ZMO0144 – L-aspartate oxidase, Zymomonas mobilis

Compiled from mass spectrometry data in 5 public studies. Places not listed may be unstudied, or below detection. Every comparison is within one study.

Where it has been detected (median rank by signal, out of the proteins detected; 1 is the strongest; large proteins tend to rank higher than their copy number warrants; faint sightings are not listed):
- cultured cells	rank 300 of 1500 (5 studies, 230 to 340)

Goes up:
- cellobiose-adapted growth vs glucose growth, in cell pellets of Zymomonas mobilis ZM4 expressing Caulobacter crescentus glycosyl hydrolase GH3: 1.6× (n=3)
- cellobiose-adapted growth vs glucose growth, in extracellular fraction (culture supernatant) of Zymomonas mobilis ZM4 expressing Caulobacter crescentus glycosyl hydrolase GH3: 2.9× (n=3)
- 100% hydrolysate vs minimal medium, in Zymomonas mobilis ZM4 cultures grown anaerobically: 1.7× (n=3)